Title: DXO (Decapping nuclease) in Equus caballus

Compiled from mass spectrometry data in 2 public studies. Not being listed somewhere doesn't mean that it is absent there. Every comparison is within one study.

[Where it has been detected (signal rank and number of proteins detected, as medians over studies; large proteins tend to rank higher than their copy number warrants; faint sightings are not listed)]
right atrium; #600 of 3000 (1 study)
common digital extensor tendon; #770 of 3800 (1 study)
left atrium; #850 of 3100 (1 study)
superficial digital flexor tendon; #1500 of 4600 (1 study)
deep digital flexor tendon; #1600 of 3900 (1 study)
left ventricle; #1700 of 2700 (1 study)

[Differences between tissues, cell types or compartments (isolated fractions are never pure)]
Equus caballus; superficial digital flexor tendon vs common digital extensor tendon: 1.9-fold lower (n=19)